Toxoplasma gondii TGGT1_286450 Dense granule protein GRA5

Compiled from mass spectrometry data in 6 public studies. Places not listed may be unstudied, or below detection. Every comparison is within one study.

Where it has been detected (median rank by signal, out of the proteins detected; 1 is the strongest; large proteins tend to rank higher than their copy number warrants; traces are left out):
cultured cells | #110 of 2600 (1 study)
tachyzoites | #760 of 4800 (2 studies, 680 to 840)

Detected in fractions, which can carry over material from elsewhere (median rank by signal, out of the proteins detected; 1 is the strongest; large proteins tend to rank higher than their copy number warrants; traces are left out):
tachyzoites, ectosomes | #24 of 230 (1 study)
tachyzoites, exosomes | #60 of 320 (1 study)
tachyzoites, secreted proteins | #150 of 610 (1 study)

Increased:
Toxoplasma gondii infection vs uninfected, in cultured human cells: quantified only in infected (n=6)
Toxoplasma gondii infection vs uninfected, in mitochondria enriched from cultured human cells: quantified only in infected (n=3)

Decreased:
RNA-binding-deficient TgPRO mutant vs wild-type TgPRO, both at ambient 21% oxygen, in Toxoplasma gondii tachyzoites (RH dKU80 background) complemented with TgPRO, grown in human fibroblasts and isolated: 1.6x (n=3)